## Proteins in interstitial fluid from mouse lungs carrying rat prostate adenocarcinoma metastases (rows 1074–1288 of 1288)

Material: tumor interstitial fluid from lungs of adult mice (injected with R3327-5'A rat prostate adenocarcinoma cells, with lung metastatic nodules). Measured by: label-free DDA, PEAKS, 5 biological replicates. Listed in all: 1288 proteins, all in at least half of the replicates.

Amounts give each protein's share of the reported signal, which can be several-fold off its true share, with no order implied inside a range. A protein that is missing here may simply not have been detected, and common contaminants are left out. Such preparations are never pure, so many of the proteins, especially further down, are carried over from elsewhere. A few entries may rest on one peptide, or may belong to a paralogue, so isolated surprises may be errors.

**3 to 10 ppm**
Add1 (Alpha-adducin): known location: cytoplasm and cytoskeleton; Aip (AH receptor-interacting protein): known location: cytoplasm; Ankrd44 (Serine/threonine-protein phosphatase 6 regulatory ankyrin repeat subunit B); Anxa8 (Annexin A8); Ap1g1 (AP-1 complex subunit gamma-1): known location: Golgi and cytoplasmic vesicle; Ap2a2 (AP-2 complex subunit alpha-2): known location: cell membrane and membrane; Bzw1 (eIF5-mimic protein 2); C1qb (Complement C1q subcomponent subunit B): known location: secreted and cell surface; Cbx3 (Chromobox protein homolog 3): known location: nucleus; Cda (Cytidine deaminase); Cs (Citrate synthase, mitochondrial): known location: mitochondrion.
Dctn3 (Dynactin subunit 3): known location: cytoplasm and cytoskeleton; Dcun1d1 (DCN1-like protein 1): known location: nucleus and cytoplasm; Eea1 (Early endosome antigen 1): known location: cytoplasm and early endosome membrane; Epb41l2 (Band 4.1-like protein 2): known location: cytoplasm and cytoskeleton; F13b (Coagulation factor XIII B chain): known location: secreted; Farsa (Phenylalanine--tRNA ligase alpha subunit): known location: cytoplasm; Fmo2 (Dimethylaniline monooxygenase [N-oxide-forming] 2): known location: microsome membrane and endoplasmic reticulum; Galk2 (N-acetylgalactosamine kinase); Gatd1 (Glutamine amidotransferase-like class 1 domain-containing protein 1): known location: secreted and early endosome; Gga1 (ADP-ribosylation factor-binding protein GGA1): known location: Golgi and endosome membrane; Glud1 (Glutamate dehydrogenase 1, mitochondrial): known location: mitochondrion and endoplasmic reticulum.
Hpcal1 (Hippocalcin-like protein 1): known location: membrane; Ifi35 (Interferon-induced 35 kDa protein homolog): known location: cytoplasm and nucleus; Lcn2 (Neutrophil gelatinase-associated lipocalin): known location: secreted and cytoplasmic granule lumen; Lztfl1 (Leucine zipper transcription factor-like protein 1): known location: cytoplasm; Memo1 (Protein MEMO1); Mindy1 (Ubiquitin carboxyl-terminal hydrolase MINDY-1); Napsa (Napsin-A): known location: secreted; Ndrg1 (Protein NDRG1): known location: cytoplasm and cytosol; Nhlrc2 (NHL repeat-containing protein 2): known location: cytoplasm and cytosol; Nmi (N-myc-interactor): known location: cytoplasm and nucleus; Nudcd2 (NudC domain-containing protein 2): known location: chromosome and centromere.
Pbdc1 (Protein PBDC1); Pcyt2 (Ethanolamine-phosphate cytidylyltransferase); Pip4k2c (Phosphatidylinositol 5-phosphate 4-kinase type-2 gamma): known location: endoplasmic reticulum and cytoplasm; Ppm1g (Protein phosphatase 1G): known location: nucleus and membrane; Prkg1 (cGMP-dependent protein kinase 1): known location: cytoplasm; Prps1 (Ribose-phosphate pyrophosphokinase 1); Prpsap2 (Phosphoribosyl pyrophosphate synthase-associated protein 2); Prune1 (Exopolyphosphatase PRUNE1): known location: cytoplasm and nucleus; Rabgap1 (Rab GTPase-activating protein 1): known location: cytoplasm and cytosol; Rhog (Rho-related GTP-binding protein RhoG): known location: cell membrane; Rtcb (RNA-splicing ligase RtcB homolog): known location: nucleus and cytoplasm.
RTRAF (RNA transcription, translation and transport factor protein): known location: nucleus and cytoplasm; S100a13 (Protein S100-A13): known location: cytoplasm and secreted; Sec13 (Protein SEC13 homolog): known location: cytoplasmic vesicle and copii-coated vesicle membrane; Snrpd3 (Small nuclear ribonucleoprotein Sm D3): known location: cytoplasm and cytosol; Txndc5 (Thioredoxin domain-containing protein 5): known location: endoplasmic reticulum; Ube2h (Ubiquitin-conjugating enzyme E2 H); Usp4 (Ubiquitin carboxyl-terminal hydrolase 4): known location: cytoplasm and nucleus; Vps4b (Vacuolar protein sorting-associated protein 4B): known location: late endosome membrane; Wasf2 (Actin-binding protein WASF2): known location: cytoplasm and cytoskeleton.

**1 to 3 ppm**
Ada (Adenosine deaminase): known location: cell membrane and cell junction; Ampd3 (AMP deaminase 3); Api5 (Apoptosis inhibitor 5): known location: nucleus and cytoplasm; Arap1 (Arf-GAP with Rho-GAP domain, ANK repeat and PH domain-containing protein 1): known location: cytoplasm and Golgi; Arf6 (ADP-ribosylation factor 6): known location: cytoplasm and cytosol; Arih2 (E3 ubiquitin-protein ligase ARIH2): known location: nucleus and cytoplasm; Aspscr1 (Tether containing UBX domain for GLUT4): known location: endomembrane system and endoplasmic reticulum; Atp6v1f (V-type proton ATPase subunit F): known location: cytoplasmic vesicle and secretory vesicle; Bag3 (BAG family molecular chaperone regulator 3): known location: nucleus and cytoplasm; Brox (BRO1 domain-containing protein BROX): known location: nucleus; Carmil1 (F-actin-uncapping protein LRRC16A): known location: cytoplasm and cytoskeleton; Cavin2 (Caveolae-associated protein 2): known location: cytoplasm and cytosol; Cd2ap (CD2-associated protein): known location: cytoplasm and cytoskeleton.
Cdc42bpg (Serine/threonine-protein kinase MRCK gamma): known location: cytoplasm; Cdh1 (Cadherin-1): known location: cell junction and adherens junction; Cela1 (Chymotrypsin-like elastase family member 1): known location: secreted; Crkl (Crk-like protein); Csf1r (Macrophage colony-stimulating factor 1 receptor): known location: cell membrane; Ctnna1 (Catenin alpha-1): known location: cytoplasm and cytoskeleton; Cul4a (Cullin-4A); Cul5 (Cullin-5): known location: nucleus; Dcaf11 (DDB1- and CUL4-associated factor 11); Denr (Density-regulated protein): known location: cytoplasm; Dnaja1 (DnaJ homolog subfamily A member 1): known location: membrane and cytoplasm; Dnaja2 (DnaJ homolog subfamily A member 2): known location: membrane; Dpp4 (Dipeptidyl peptidase 4): known location: secreted and cell membrane.
Eef1a2 (Elongation factor 1-alpha 2): known location: endoplasmic reticulum; Efemp1 (EGF-containing fibulin-like extracellular matrix protein 1): known location: secreted and extracellular space; Eif2b5 (Translation initiation factor eIF2B subunit epsilon): known location: cytoplasm and cytosol; Eif3j1 (Eukaryotic translation initiation factor 3 subunit J-A): known location: cytoplasm; Eml4 (Echinoderm microtubule-associated protein-like 4): known location: cytoplasm and cytoskeleton; Eps8l2 (Epidermal growth factor receptor kinase substrate 8-like protein 2): known location: cytoplasm and cell projection; F9 (Coagulation factor IX): known location: secreted; Fadd (FAS-associated death domain protein): known location: cytoplasm; Fggy (FGGY carbohydrate kinase domain-containing protein); Fis1 (Mitochondrial fission 1 protein): known location: mitochondrion and peroxisome; Ganab (Neutral alpha-glucosidase AB): known location: endoplasmic reticulum and Golgi; Gcn1 (Stalled ribosome sensor GCN1): known location: cytoplasm; Ggct (Gamma-glutamylcyclotransferase).
Got2 (Aspartate aminotransferase, mitochondrial): known location: mitochondrion and cell membrane; Gtpbp1 (GTP-binding protein 1): known location: cytoplasm; Hmbs (Porphobilinogen deaminase): known location: cytoplasm and cytosol; Hnrnph1 (Heterogeneous nuclear ribonucleoprotein H): known location: nucleus and nucleoplasm; Hnrnpll (Heterogeneous nuclear ribonucleoprotein L-like); Inpp5b (Type II inositol 1,4,5-trisphosphate 5-phosphatase): known location: cytoplasm and cytosol; Kpna4 (Importin subunit alpha-3): known location: cytoplasm and nucleus; Lmcd1 (LIM and cysteine-rich domains protein 1): known location: cytoplasm and nucleus; Lzic (Protein LZIC); Map1b (Microtubule-associated protein 1B): known location: cytoplasm and cytoskeleton; Mapt (Microtubule-associated protein tau): known location: cytoplasm and cytosol; Metap2 (Methionine aminopeptidase 2): known location: cytoplasm; Mgll (Monoglyceride lipase): known location: cytoplasm and cytosol.
Mgst1 (Microsomal glutathione S-transferase 1): known location: endoplasmic reticulum and mitochondrion; Mpp1 (55 kDa erythrocyte membrane protein): known location: cell membrane and cell projection; Naa15 (N-alpha-acetyltransferase 15, NatA auxiliary subunit): known location: cytoplasm and nucleus; Naprt (Nicotinate phosphoribosyltransferase): known location: cytoplasm and cytosol; Nek7 (Serine/threonine-protein kinase Nek7): known location: nucleus and cytoplasm; Nol3 (Nucleolar protein 3): known location: cytoplasm and mitochondrion; Nrbp1 (Nuclear receptor-binding protein): known location: cytoplasm and cell cortex; Nsun2 (RNA cytosine C(5)-methyltransferase NSUN2): known location: nucleus and nucleolus; Nxn (Nucleoredoxin): known location: cytoplasm and cytosol; Oxr1 (Oxidation resistance protein 1): known location: mitochondrion and nucleus; Pakap (PALM2-AKAP2 fusion protein): known location: apical cell membrane; Palld (Palladin): known location: cytoplasm and cytoskeleton; Pccb (Propionyl-CoA carboxylase beta chain, mitochondrial): known location: mitochondrion.
Pfkfb2 (6-phosphofructo-2-kinase/fructose-2,6-bisphosphatase 2); Pgm5 (Phosphoglucomutase-like protein 5): known location: cell junction and adherens junction; Phyhd1 (Phytanoyl-CoA dioxygenase domain-containing protein 1); Plin2 (Perilipin-2): known location: membrane and lipid droplet; Pnpo (Pyridoxine-5'-phosphate oxidase); Ppp1r14a (Protein phosphatase 1 regulatory subunit 14A): known location: cytoplasm; Ppp2r5e (Serine/threonine-protein phosphatase 2A 56 kDa regulatory subunit epsilon isoform): known location: cytoplasm; Ppp3r1 (Calcineurin subunit B type 1): known location: cytoplasm and cytosol; Ppp6r1 (Serine/threonine-protein phosphatase 6 regulatory subunit 1): known location: cytoplasm; Ppp6r3 (Serine/threonine-protein phosphatase 6 regulatory subunit 3): known location: cytoplasm and nucleus; Prkcsh (Glucosidase 2 subunit beta): known location: endoplasmic reticulum; Prorsd1 (Prolyl-tRNA synthetase associated domain-containing protein 1); Purb (Transcriptional regulator protein Pur-beta): known location: nucleus.
Rab8a (Ras-related protein Rab-8A): known location: cell membrane and Golgi; Rad23a (UV excision repair protein RAD23 homolog A): known location: nucleus; Ranbp3 (Ran-binding protein 3): known location: cytoplasm and nucleus; Rbbp4 (Histone-binding protein RBBP4): known location: nucleus and chromosome; Rbm8a (RNA-binding protein 8A): known location: nucleus and cytoplasm; Rela (Transcription factor p65): known location: nucleus and cytoplasm; Rimoc1 (RAB7A-interacting MON1-CCZ1 complex subunit 1): known location: cytoplasm and cytosol; Rnf114 (E3 ubiquitin-protein ligase RNF114): known location: cytoplasm and nucleus; Rplp2 (Large ribosomal subunit protein P2); Rras (Ras-related protein R-Ras): known location: cell membrane; Rufy1 (RUN and FYVE domain-containing protein 1): known location: early endosome membrane; Scly (Selenocysteine lyase): known location: cytoplasm and cytosol; Scrn3 (Secernin-3).
Selenop (Selenoprotein P): known location: secreted; Setd7 (Histone-lysine N-methyltransferase SETD7): known location: nucleus and chromosome; Smtnl2 (Smoothelin-like protein 2); Snca (Alpha-synuclein): known location: cytoplasm and membrane; Snx7 (Sorting nexin-7): known location: early endosome membrane; Sult1d1 (Sulfotransferase 1 family member D1): known location: cytoplasm; Syap1 (Synapse-associated protein 1): known location: cytoplasm and perinuclear region; Tiprl (TIP41-like protein): known location: cytoplasm; Tnks1bp1 (182 kDa tankyrase-1-binding protein): known location: nucleus and cytoplasm; Tppp (Tubulin polymerization-promoting protein): known location: Golgi and cytoplasm; Trmt112 (Multifunctional methyltransferase subunit TRM112-like protein): known location: nucleus and nucleoplasm; Ubxn1 (UBX domain-containing protein 1): known location: cytoplasm; Uchl1 (Ubiquitin carboxyl-terminal hydrolase isozyme L1): known location: cytoplasm and endoplasmic reticulum.
Unc45a (Protein unc-45 homolog A): known location: cytoplasm and perinuclear region; Usp47 (Ubiquitin carboxyl-terminal hydrolase 47): known location: cytoplasm; Wnk1 (Serine/threonine-protein kinase WNK1): known location: cytoplasm and nucleus.

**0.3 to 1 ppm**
Abcf1 (ATP-binding cassette sub-family F member 1): known location: cytoplasm and nucleus; Akap13 (A-kinase anchor protein 13): known location: cytoplasm and cytosol; Arfgef1 (Brefeldin A-inhibited guanine nucleotide-exchange protein 1): known location: cytoplasm and perinuclear region; Arhgap17 (Rho GTPase-activating protein 17): known location: membrane and cytoplasm; Birc6 (Dual E2 ubiquitin-conjugating enzyme/E3 ubiquitin-protein ligase BIRC6): known location: Golgi and endosome; Braf (Serine/threonine-protein kinase B-raf): known location: nucleus and cytoplasm; Chmp2b (Charged multivesicular body protein 2b): known location: cytoplasm and cytosol; Cnrip1 (CB1 cannabinoid receptor-interacting protein 1); Cobll1 (Cordon-bleu protein-like 1); Cth (Cystathionine gamma-lyase): known location: cytoplasm; Ctu2 (Cytoplasmic tRNA 2-thiolation protein 2): known location: cytoplasm; Ecpas (Proteasome adapter and scaffold protein ECM29): known location: endoplasmic reticulum and endosome; Elmo3 (Engulfment and cell motility protein 3): known location: cytoplasm; Elp2 (Elongator complex protein 2): known location: cytoplasm and nucleus; Elp4 (Elongator complex protein 4): known location: cytoplasm and nucleus; Exoc8 (Exocyst complex component 8): known location: cytoplasm and perinuclear region; Fblim1 (Filamin-binding LIM protein 1): known location: cell junction and focal adhesion; Gnas (Guanine nucleotide-binding protein G(s) subunit alpha isoforms XLas): known location: cell membrane and apical cell membrane; Gsk3a (Glycogen synthase kinase-3 alpha); Hibadh (3-hydroxyisobutyrate dehydrogenase, mitochondrial): known location: mitochondrion; Igbp1 (Immunoglobulin-binding protein 1): known location: cytoplasm; Impact (Protein IMPACT): known location: cytoplasm; Lancl1 (Glutathione S-transferase LANCL1): known location: cytoplasm and cell membrane; Lancl2 (LanC-like protein 2): known location: nucleus and cytoplasm; Llgl2 (LLGL scribble cell polarity complex component 2): known location: cytoplasm; Luc7l2 (Putative RNA-binding protein Luc7-like 2): known location: nucleus and nucleoplasm; Mapk9 (Mitogen-activated protein kinase 9): known location: cytoplasm and nucleus; Myo18a (Unconventional myosin-XVIIIa): known location: Golgi and cytoplasm; Nr3c1 (Glucocorticoid receptor): known location: cytoplasm and nucleus; Parvb (Beta-parvin): known location: cell junction and focal adhesion.
Pex19 (Peroxisomal biogenesis factor 19): known location: cytoplasm and peroxisome; Pip4k2a (Phosphatidylinositol 5-phosphate 4-kinase type-2 alpha): known location: cell membrane and nucleus; Postn (Periostin): known location: Golgi and secreted; Ppfibp2 (Liprin-beta-2); Prkag1 (5'-AMP-activated protein kinase subunit gamma-1); Psme3 (Proteasome activator complex subunit 3): known location: nucleus and cytoplasm; Sephs2 (Selenide, water dikinase 2); Sirt2 (NAD-dependent protein deacetylase sirtuin-2): known location: nucleus and cytoplasm; Snx18 (Sorting nexin-18): known location: endomembrane system and endosome membrane; Sowahc (Ankyrin repeat domain-containing protein SOWAHC); Srr (Serine racemase); Stat5b (Signal transducer and activator of transcription 5B): known location: cytoplasm and nucleus; Thumpd1 (THUMP domain-containing protein 1); Tsen15 (tRNA-splicing endonuclease subunit Sen15): known location: nucleus and nucleolus; Usp19 (Ubiquitin carboxyl-terminal hydrolase 19): known location: endoplasmic reticulum; Vasn (Vasorin): known location: membrane; Xpo7 (Exportin-7): known location: cytoplasm and nucleus.

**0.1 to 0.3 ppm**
Kank4 (KN motif and ankyrin repeat domain-containing protein 4): known location: cytoplasm; Naa30 (N-alpha-acetyltransferase 30): known location: cytoplasm and nucleus; Ppp1r12c (Protein phosphatase 1 regulatory subunit 12C): known location: cytoplasm and cytoskeleton; Sash1 (SAM and SH3 domain-containing protein 1): known location: cytoplasm; Wdr48 (WD repeat-containing protein 48): known location: nucleus and cytoplasm; Wdr91 (WD repeat-containing protein 91): known location: early endosome membrane and late endosome membrane.

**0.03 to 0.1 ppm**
Basp1 (Brain acid soluble protein 1): known location: cell membrane and cell projection; Ppp1r12b (Protein phosphatase 1 regulatory subunit 12B): known location: cytoplasm and cytoskeleton.